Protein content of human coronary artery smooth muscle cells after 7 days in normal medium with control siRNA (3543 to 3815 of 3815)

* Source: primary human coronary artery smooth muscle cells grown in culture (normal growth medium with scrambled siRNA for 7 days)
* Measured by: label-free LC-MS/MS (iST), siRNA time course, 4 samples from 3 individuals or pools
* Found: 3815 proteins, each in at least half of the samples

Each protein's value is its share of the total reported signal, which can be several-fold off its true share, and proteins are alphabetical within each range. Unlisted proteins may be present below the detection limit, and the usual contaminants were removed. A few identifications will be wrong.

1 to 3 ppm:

| gene name | accession | protein name |
| --- | --- | --- |
| A8K905 | A8K905 | Nucleolar complex protein 3 homolog |
| A8KAQ3 | A8KAQ3 | Sortilin |
| AASS | Q9UDR5 | Alpha-aminoadipic semialdehyde synthase, mitochondrial |
| ABCB6 | Q9NP58 | ATP-binding cassette sub-family B member 6 |
| AKAP8 | O43823 | A-kinase anchor protein 8 |
| ANKH | Q9HCJ1 | Mineralization regulator ANKH |
| APOL3 | O95236 | Apolipoprotein L3 |
| ARMC8 | Q8IUR7 | Armadillo repeat-containing protein 8 |
| ATRX | A4LAA3 | Alpha thalassemia/mental retardation syndrome X-linked |
| AXL | P30530 | Tyrosine-protein kinase receptor UFO |
| B2RAD8 | B2RAD8 | cDNA, FLJ94852, highly similar to Homo sapiens eukaryotic translation initiation factor 2C, 1 (EIF2C1), mRNA |
| B2RBI4 | B2RBI4 | cDNA, FLJ95528, highly similar to Homo sapiens catenin (cadherin-associated protein), alpha-like 1 (CTNNAL1), mRNA |
| B3KN15 | B3KN15 | cDNA FLJ13198 fis, clone NT2RP3004454, highly similar to Heparan sulfate 2-O-sulfotransferase 1 |
| BAG4 | O95429 | BAG family molecular chaperone regulator 4 |
| BMS1 | Q14692 | Ribosome biogenesis protein BMS1 homolog |
| C8orf82 | H0YF29 | UPF0598 protein C8orf82 |
| CARS2 | Q9HA77 | Probable cysteine--tRNA ligase, mitochondrial |
| CASP6 | P55212 | Caspase-6 |
| CLIC6 | Q96NY7 | Chloride intracellular channel protein 6 |
| COG4 | A0A024QZ89 | Component of oligomeric golgi complex 4, isoform CRA_d |
| COG5 | Q9UP83 | Conserved oligomeric Golgi complex subunit 5 |
| COG8 | B4DYU2 | Conserved oligomeric Golgi complex subunit 8 |
| DDB2 | Q92466 | DNA damage-binding protein 2 |
| DENND5A | Q6IQ26 | DENN domain-containing protein 5A |
| DIP2B | Q9P265 | Disco-interacting protein 2 homolog B |
| DNMBP | Q6XZF7 | Dynamin-binding protein |
| DOCK10 | A0A2R8YD85 | Dedicator of cytokinesis protein 10 |
| EFNB1 | P98172 | Ephrin-B1 |
| FADS3 | Q9Y5Q0 | Fatty acid desaturase 3 |
| FRYL | O94915 | Protein furry homolog-like |
| G3BP | Q6FI03 | G3BP protein |
| GSK3A | P49840 | Glycogen synthase kinase-3 alpha |
| HGH1 | Q9BTY7 | Protein HGH1 homolog |
| IDS | P22304 | Iduronate 2-sulfatase |
| IRF2BPL | Q9H1B7 | Probable E3 ubiquitin-protein ligase IRF2BPL |
| ITPR2 | Q14571 | Inositol 1,4,5-trisphosphate-gated calcium channel ITPR2 |
| KCMF1 | Q9P0J7 | E3 ubiquitin-protein ligase KCMF1 |
| LIMS2 | Q7Z4I7 | LIM and senescent cell antigen-like-containing domain protein 2 |
| LSM14B | Q9BX40 | Protein LSM14 homolog B |
| MRPS28 | A0A0S2Z5H0 | Mitochondrial ribosomal protein S28 isoform 2 |
| MTPAP | Q9NVV4 | Poly(A) RNA polymerase, mitochondrial |
| NR2F2 | F1D8R0 | Nuclear receptor subfamily 2, group F, member 2, isoform CRA_a |
| NRCAM | Q92823 | Neuronal cell adhesion molecule |
| NRP2 | O60462 | Neuropilin-2 |
| NUP188 | Q5SRE5 | Nucleoporin NUP188 |
| OSBPL11 | Q9BXB4 | Oxysterol-binding protein-related protein 11 |
| PDCD11 | Q14690 | Protein RRP5 homolog |
| PDE1C | A0A0A0MS69 | Phosphodiesterase |
| PDS5B | Q9NTI5 | Sister chromatid cohesion protein PDS5 homolog B |
| PNKP | A0A1S5RA93 | Bifunctional polynucleotide phosphatase/kinase |
| RAB22A | Q9UL26 | Ras-related protein Rab-22A |
| RAB2B | Q8WUD1 | Ras-related protein Rab-2B |
| RBM28 | A0A024R753 | RNA binding motif protein 28 isoform 1 |
| RTL8C | A6ZKI3 | Retrotransposon Gag-like protein 8C |
| SRPK1 | H3BLV9 | SRSF protein kinase 1 |
| STK26 | B4E0Y9 | Serine/threonine-protein kinase 26 |
| SYNJ2 | O15056 | Synaptojanin-2 |
| TCEAL4 | Q96EI5 | Transcription elongation factor A protein-like 4 |
| TCERG1 | O14776 | Transcription elongation regulator 1 |
| UBE2E3 | Q969T4 | Ubiquitin-conjugating enzyme E2 E3 |
| UBQLN4 | Q9NRR5 | Ubiquilin-4 |
| URI1 | O94763 | Unconventional prefoldin RPB5 interactor 1 |
| VAMP4 | O75379 | Vesicle-associated membrane protein 4 |
| VPS50 | Q96JG6 | Syndetin |
| VPS53 | Q5VIR6 | Vacuolar protein sorting-associated protein 53 homolog |
| YPEL5 | P62699 | Protein yippee-like 5 |

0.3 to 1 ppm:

| gene or accession | protein id | name |
| --- | --- | --- |
| A0A140VKH3 | A0A140VKH3 | Testis tissue sperm-binding protein Li 90mP |
| A8K4M5 | A8K4M5 | cDNA FLJ76043, highly similar to Homo sapiens cyclin T1 (CCNT1), mRNA |
| A8K5C5 | A8K5C5 | cDNA FLJ77534, highly similar to Homo sapiens membrane protein, palmitoylated 5 (MAGUK p55 subfamily member 5) (MPP5), mRNA |
| A8K7F7 | A8K7F7 | cDNA FLJ76913, highly similar to Homo sapiens F-box protein 7 (FBXO7), mRNA |
| A8K800 | A8K800 | cDNA FLJ76924, highly similar to Homo sapiens brix domain containing 1 (BXDC1), mRNA |
| A8K8A4 | A8K8A4 | cDNA FLJ77640, highly similar to Homo sapiens copine II (CPNE2), mRNA |
| A8K8P8 | A8K8P8 | Alpha-(1,6)-fucosyltransferase |
| AAR2 | A2A2Q9 | Protein AAR2 homolog |
| AARS2 | Q5JTZ9 | Alanine--tRNA ligase, mitochondrial |
| ADAM17 | P78536 | Disintegrin and metalloproteinase domain-containing protein 17 |
| ADAMTS2 | O95450 | A disintegrin and metalloproteinase with thrombospondin motifs 2 |
| AGO3 | Q9H9G7 | Protein argonaute-3 |
| AMDHD2 | Q9Y303 | N-acetylglucosamine-6-phosphate deacetylase |
| ANAPC1 | Q9H1A4 | Anaphase-promoting complex subunit 1 |
| ANKS1A | Q92625 | Ankyrin repeat and SAM domain-containing protein 1A |
| AOC3 | Q16853 | Amine oxidase [copper-containing] 3 |
| AP3M2 | P53677 | AP-3 complex subunit mu-2 |
| ARFGEF1 | A0A024R7X0 | ADP-ribosylation factor guanine nucleotide-exchange factor 1(Brefeldin A-inhibited), isoform CRA_a |
| ARHGAP29 | A0A2X0U4J5 | ARHGAP29 |
| ARHGEF12 | A0A2X0SFF5 | ARHGEF12 |
| ARHGEF40 | A0A2X0SFG4 | ARHGEF40 |
| B2R4A5 | B2R4A5 | cDNA, FLJ92019, highly similar to Homo sapiens mitochondrial ribosomal protein S14 (MRPS14), nuclear gene encoding mitochondrial protein, mRNA |
| B2R533 | B2R533 | cDNA, FLJ92320, highly similar to Homo sapiens glutathione S-transferase theta 2 (GSTT2), mRNA |
| B2R6Q9 | B2R6Q9 | cDNA, FLJ93067, highly similar to Homo sapiens interferon gamma receptor 1 (IFNGR1), mRNA |
| B2R8W8 | B2R8W8 | cDNA, FLJ94098, highly similar to Homo sapiens RAB3D, member RAS oncogene family (RAB3D), mRNA |
| B2R950 | B2R950 | cDNA, FLJ94213, highly similar to Homo sapiens pregnancy-zone protein (PZP), mRNA |
| B2R995 | B2R995 | Malic enzyme |
| B2RDK3 | B2RDK3 | Oxysterol-binding protein |
| B3KN09 | B3KN09 | cDNA FLJ13173 fis, clone NT2RP3003831, highly similar to Endonuclease G-like 1 |
| B3KRB2 | B3KRB2 | cDNA FLJ33964 fis, clone CTONG2019029, highly similar to Pseudouridylate synthase 7 homolog |
| B3KX14 | B3KX14 | cDNA FLJ44463 fis, clone UTERU2024969, highly similar to Mortality factor 4-like protein 2 |
| B4DDQ8 | B4DDQ8 | cDNA FLJ50439, highly similar to Phosphoglucomutase-1 |
| B4DJ09 | B4DJ09 | cDNA FLJ57015, highly similar to Synaptopodin 2-like protein |
| B4DKT3 | B4DKT3 | cDNA FLJ58390, highly similar to Aldo-keto reductase family 1 member C3homolog |
| B4DL97 | B4DL97 | cDNA FLJ56458, highly similar to Homo sapiens echinoderm microtubule associated protein like 3 (EML3), mRNA |
| B4DS79 | B4DS79 | cDNA FLJ56828, highly similar to Adapter-relatedprotein complex 1 beta-1 subunit |
| B4GALT4 | B2RAZ5 | UDP-Gal:betaGlcNAc beta 1,4-galactosyltransferase, polypeptide 4 |
| B7Z226 | B7Z226 | Phosphodiesterase |
| B7Z4Q0 | B7Z4Q0 | cDNA FLJ55728, highly similar to ADP-ribosylation factor GTPase-activating protein 3 |
| B7Z5M1 | B7Z5M1 | cDNA FLJ50625, highly similar to Importin beta-1 subunit |
| B7Z8E7 | B7Z8E7 | cDNA FLJ55400, highly similar to Protein OS-9 |
| BAZ1B | Q9UIG0 | Tyrosine-protein kinase BAZ1B |
| BCAS3 | Q9H6U6 | BCAS3 microtubule associated cell migration factor |
| BPHL | Q86WA6 | Serine hydrolase BPHL |
| BRCC3 | P46736 | Lys-63-specific deubiquitinase BRCC36 |
| C12orf75 | F8VQD4 | Chromosome 12 open reading frame 75 |
| C13orf1 | A0A024RDT6 | Chromosome 13 open reading frame 1, isoform CRA_a |
| CC2D1B | H7C1U3 | Coiled-coil and C2 domain-containing protein 1B |
| CCDC9 | A0A2R8Y4Z8 | Coiled-coil domain-containing protein 9 |
| CDC123 | O75794 | Translation initiation factor eIF2 assembly protein |
| CLEC3B | A0A024R2Q7 | C-type lectin domain family 3, member B, isoform CRA_a |
| CRLF3 | Q8IUI8 | Cytokine receptor-like factor 3 |
| CSTF1 | Q05048 | Cleavage stimulation factor subunit 1 |
| CTPS2 | Q9NRF8 | CTP synthase 2 |
| DCBLD1 | Q8N8Z6 | Discoidin, CUB and LCCL domain-containing protein 1 |
| DCUN1D5 | A0A024R3A2 | DCN1-like protein |
| DDX24 | Q9GZR7 | ATP-dependent RNA helicase DDX24 |
| DDX54 | Q8TDD1 | ATP-dependent RNA helicase DDX54 |
| DKFZp686E0870 | Q5CZA1 | Uncharacterized protein DKFZp686E0870 |
| DLC1 | A0A2X0SYX6 | DLC1 |
| DTX3L | Q8TDB6 | E3 ubiquitin-protein ligase DTX3L |
| E5KT65 | E5KT65 | DNA-directed RNA polymerase subunit RPABC1 |
| E9PLN8 | E9PLN8 | Vitamin K epoxide reductase domain-containing protein |
| EHHADH | Q08426 | Peroxisomal bifunctional enzyme |
| EXOSC10 | Q01780 | Exosome complex component 10 |
| FHL1 | Q13642 | Four and a half LIM domains protein 1 |
| FMNL2 | Q96PY5 | Formin-like protein 2 |
| FMR1 | X5D907 | Fragile X mental retardation 1 isoform C |
| FNDC1 | Q4ZHG4 | Fibronectin type III domain-containing protein 1 |
| FOXK1 | P85037 | Forkhead box protein K1 |
| FRMD4A | Q9P2Q2 | FERM domain-containing protein 4A |
| FRY | A0A2R8Y5V8 | Protein furry homolog |
| GADD45GIP1 | Q8TAE8 | Large ribosomal subunit protein mL64 |
| GLT8D2 | Q9H1C3 | Glycosyltransferase 8 domain-containing protein 2 |
| GNA12 | Q03113 | Guanine nucleotide-binding protein subunit alpha-12 |
| GNA14 | O95837 | Guanine nucleotide-binding protein subunit alpha-14 |
| GNPAT | O15228 | Dihydroxyacetone phosphate acyltransferase |
| GPC4 | O75487 | Glypican-4 |
| GSKIP | Q9P0R6 | GSK3B-interacting protein |
| GSTM5 | Q5T8R1 | Glutathione S-transferase |
| GTF2E2 | P29084 | Transcription initiation factor IIE subunit beta |
| H2AC21 | Q8IUE6 | Histone H2A type 2-B |
| HAPLN3 | H3BTH8 | Hyaluronan and proteoglycan link protein 3 |
| HAT1 | O14929 | Histone acetyltransferase type B catalytic subunit |
| hCG_1989366 | A0A024R4X7 | HCG1989366, isoform CRA_a |
| HEL-176 | V9HVZ7 | Epididymis luminal protein 176 |
| HTRA2 | O43464 | Serine protease HTRA2, mitochondrial |
| INTS3 | Q68E01 | Integrator complex subunit 3 |
| K4ENJ5 | K4ENJ5 | Beta actin |
| KIAA1012 | A0A024RC31 | KIAA1012, isoform CRA_b |
| KIF1B | O60333 | Kinesin-like protein KIF1B |
| LBR | A0A024R3R5 | Lamin B receptor, isoform CRA_a |
| MACROD1 | Q9BQ69 | ADP-ribose glycohydrolase MACROD1 |
| MARK3 | J3KNR0 | Non-specific serine/threonine protein kinase |
| MBLAC2 | Q68D91 | Acyl-coenzyme A thioesterase MBLAC2 |
| MGAT4B | Q9UQ53 | Alpha-1,3-mannosyl-glycoprotein 4-beta-N-acetylglucosaminyltransferase B |
| MICAL3 | Q7RTP6 | [F-actin]-monooxygenase MICAL3 |
| MINK1 | Q8N4C8 | Misshapen-like kinase 1 |
| MRPS35 | P82673 | Small ribosomal subunit protein mS35 |
| MSTO1 | Q9BUK6 | Protein misato homolog 1 |
| MYL1 | P05976 | Myosin light chain 1/3, skeletal muscle isoform |
| NCBP3 | Q53F19 | Nuclear cap-binding protein subunit 3 |
| NEO1 | Q92859 | Neogenin |
| NOL3 | H3BQJ5 | Nucleolar protein 3 |
| NUB1 | H3BM74 | NEDD8 ultimate buster 1 |
| OPLAH | A7E261 | 5-oxoprolinase (ATP-hydrolysing) |
| PARP14 | Q460N5 | Protein mono-ADP-ribosyltransferase PARP14 |
| PCDHGA2 | Q9Y5H1 | Protocadherin gamma-A2 |
| PEX5 | B4E0T2 | cDNA FLJ56404, highly similar to Peroxisomal targeting signal 1 receptor |
| PIPSL | A2A3N6 | Putative PIP5K1A and PSMD4-like protein |
| PLRG1 | O43660 | Pleiotropic regulator 1 |
| PLXNA1 | Q9UIW2 | Plexin-A1 |
| PNPT1 | Q8TCS8 | Polyribonucleotide nucleotidyltransferase 1, mitochondrial |
| POMK | Q9H5K3 | Protein O-mannose kinase |
| PPFIBP2 | Q8ND30 | Liprin-beta-2 |
| PPP1R8 | Q12972 | Nuclear inhibitor of protein phosphatase 1 |
| PTPRF | P10586 | Receptor-type tyrosine-protein phosphatase F |
| PYCR3 | A0A0A0MQS1 | Pyrroline-5-carboxylate reductase |
| Q59ET9 | Q59ET9 | Mevalonate kinase |
| Q9UE89 | Q9UE89 | Beta-actin |
| QRICH1 | A1L3Z9 | Glutamine-rich 1 |
| RARS2 | Q5T160 | Probable arginine--tRNA ligase, mitochondrial |
| RBM26 | Q5T8P6 | RNA-binding protein 26 |
| RBM34 | P42696 | RNA-binding protein 34 |
| RBMS3 | A0A1B0GUW5 | RNA-binding motif, single-stranded-interacting protein 3 |
| RBP1 | A0A0A0MQT0 | Retinol binding protein 1, cellular |
| RIGI | O95786 | Antiviral innate immune response receptor RIG-I |
| RRP1 | P56182 | Ribosomal RNA processing protein 1 homolog A |
| SAMD4B | A0A024R0N7 | Sterile alpha motif domain containing 4B, isoform CRA_c |
| SCAF11 | Q99590 | Protein SCAF11 |
| SESN3 | P58005 | Sestrin-3 |
| SIRT5 | Q9NXA8 | NAD-dependent protein deacylase sirtuin-5, mitochondrial |
| SLC1A1 | P43005 | Excitatory amino acid transporter 3 |
| SLC2A13 | Q96QE2 | Proton myo-inositol cotransporter |
| SNRPB | Q15182 | Small nuclear ribonucleoprotein-associated protein |
| SPATS2 | A0A024R101 | Spermatogenesis associated, serine-rich 2, isoform CRA_a |
| SRPX | P78539 | Sushi repeat-containing protein SRPX |
| ST3GAL1 | Q11201 | CMP-N-acetylneuraminate-beta-galactosamide-alpha-2,3-sialyltransferase 1 |
| STARD13 | A0A024RDV4 | START domain containing 13, isoform CRA_a |
| STAU2 | A0A024R7X7 | Staufen, RNA binding protein, homolog 2 (Drosophila), isoform CRA_b |
| STEAP4 | Q687X5 | Metalloreductase STEAP4 |
| SUPT5H | O00267 | Transcription elongation factor SPT5 |
| TAB2 | Q9NYJ8 | TGF-beta-activated kinase 1 and MAP3K7-binding protein 2 |
| TBC1D10B | Q4KMP7 | TBC1 domain family member 10B |
| TBC1D2 | Q9BYX2 | TBC1 domain family member 2A |
| TBC1D4 | A0A024R637 | TBC1 domain family, member 4, isoform CRA_b |
| THOC3 | Q96J01 | THO complex subunit 3 |
| THOC6 | Q86W42 | THO complex subunit 6 |
| THTPA | Q9BU02 | Thiamine-triphosphatase |
| TIMM23B | Q5SRD1 | Mitochondrial import inner membrane translocase subunit Tim23B |
| TIMM8A | O60220 | Mitochondrial import inner membrane translocase subunit Tim8 A |
| TNIK | Q9UKE5 | TRAF2 and NCK-interacting protein kinase |
| TSC1-PDGFRB | A0A0A7KU15 | TSC1-PDGFEB fusion protein |
| TSC22D2 | O75157 | TSC22 domain family protein 2 |
| TTC38 | Q5R3I4 | Tetratricopeptide repeat protein 38 |
| UMAD1 | C9J7I0 | UBAP1-MVB12-associated (UMA)-domain containing protein 1 |
| USP4 | Q08AK7 | Ubiquitin specific peptidase 4 (Proto-oncogene) |
| VAV2 | P52735 | Guanine nucleotide exchange factor VAV2 |
| VPS11 | A0A087WXL6 | Vacuolar protein sorting 11 (Yeast), isoform CRA_a |
| VPS41 | P49754 | Vacuolar protein sorting-associated protein 41 homolog |
| WASF1 | Q92558 | Actin-binding protein WASF1 |
| YAF2 | Q8IY57 | YY1-associated factor 2 |
| YES1 | J3QRU1 | Tyrosine-protein kinase |

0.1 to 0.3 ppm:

| id | accession | description |
| --- | --- | --- |
| A8K3Y5 | A8K3Y5 | Cell growth-regulating nucleolar protein |
| A8K4S9 | A8K4S9 | Signal transducer and activator of transcription |
| A8K4U4 | A8K4U4 | Striatin-interacting protein 1 |
| AOX1 | A0A286LWX1 | aldehyde oxidase |
| B2RE36 | B2RE36 | cDNA, FLJ96903 |
| B3KNH1 | B3KNH1 | cDNA FLJ14598 fis, clone NT2RM4002558, highly similar to Long-chain fatty acid transport protein 4 |
| B4DL14 | B4DL14 | ATP synthase subunit gamma |
| B4DLL5 | B4DLL5 | cDNA FLJ53355, highly similar to Transmembrane glycoprotein NMB |
| B4DP06 | B4DP06 | cDNA FLJ57133, highly similar to Bifunctional purine biosynthesis protein PURH |
| B4DSS4 | B4DSS4 | Constitutive coactivator of peroxisome proliferator-activated receptor gamma |
| B7Z653 | B7Z653 | cDNA FLJ61657, highly similar to Band 4.1-like protein 1 |
| BAIAP2L1 | Q9UHR4 | BAR/IMD domain-containing adapter protein 2-like 1 |
| BLOC1S6 | H3BST1 | Biogenesis of lysosome-related organelles complex 1 subunit 6 |
| C1R | B4DPQ0 | Complement C1r subcomponent |
| C2CD2 | Q9Y426 | C2 domain-containing protein 2 |
| CAMK1 | B0YIY3 | Calcium/calmodulin-dependent protein kinase I, isoform CRA_a |
| CD82 | P27701 | CD82 antigen |
| CDC16 | Q13042 | Cell division cycle protein 16 homolog |
| CHAMP1 | Q96JM3 | Chromosome alignment-maintaining phosphoprotein 1 |
| COPG2 | Q9UBF2 | Coatomer subunit gamma-2 |
| DHRS3 | O75911 | Short-chain dehydrogenase/reductase 3 |
| DIDO1 | Q9BTC0 | Death-inducer obliterator 1 |
| DNAJC7 | Q99615 | DnaJ homolog subfamily C member 7 |
| HARS2 | A0A2R8Y5P7 | Probable histidine--tRNA ligase, mitochondrial |
| HEPH | A0A0C4DG76 | Hephaestin, isoform CRA_c |
| HPSE | A0A024RDB8 | Heparanase, isoform CRA_a |
| HTATIP2 | Q9BUP3 | Protein HTATIP2 |
| IL1A | P01583 | Interleukin-1 alpha |
| MIF4GD | A0A0S2Z5S7 | MIF4G domain containing isoform 2 |
| MOB4 | Q9Y3A3 | MOB-like protein phocein |
| MPP1 | Q00013 | 55 kDa erythrocyte membrane protein |
| MTA1 | Q13330 | Metastasis-associated protein MTA1 |
| PPP6C | O00743 | Serine/threonine-protein phosphatase 6 catalytic subunit |
| PRKCD | Q05655 | Protein kinase C delta type |
| RICTOR | Q6R327 | Rapamycin-insensitive companion of mTOR |
| SEPT2 | C9IY94 | Septin-2 |
| SLC8A1 | P32418 | Sodium/calcium exchanger 1 |
| TERF2IP | Q9NYB0 | Telomeric repeat-binding factor 2-interacting protein 1 |
| TSC2 | A0A1V1FWL6 | Tuberin |
| USP13 | Q92995 | Ubiquitin carboxyl-terminal hydrolase 13 |

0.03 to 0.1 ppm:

| gene name | protein id | description |
| --- | --- | --- |
| HAAO | P46952 | 3-hydroxyanthranilate 3,4-dioxygenase |
| HAS1 | M0R2V0 | Hyaluronan synthase 1 |
| LRSAM1 | A0A024R870 | Leucine rich repeat and sterile alpha motif containing 1, isoform CRA_a |
| ZZEF1 | O43149 | Zinc finger ZZ-type and EF-hand domain-containing protein 1 |